**Sorting nexin (SNX5) in Equus caballus [A0A9L0TA91]**

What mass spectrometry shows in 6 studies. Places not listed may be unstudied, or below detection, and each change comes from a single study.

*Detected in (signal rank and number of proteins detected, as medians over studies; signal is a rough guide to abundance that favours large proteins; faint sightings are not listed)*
superficial digital flexor tendon: #360 of 4600 (1 study)
common digital extensor tendon: #360 of 3800 (1 study)
deep digital flexor tendon: #380 of 3900 (1 study)
synovial fluid: #190 of 670 (1 study)
articular cartilage: #650 of 3000 (1 study)
myofibroblasts: #800 of 3200 (1 study)
right atrium: #1100 of 4800 (1 study)
left atrium: #1200 of 4500 (1 study)
right ventricle: #1400 of 4600 (1 study)
left ventricle: #1500 of 4500 (1 study)
endometrium: #1000 of 2000 (1 study)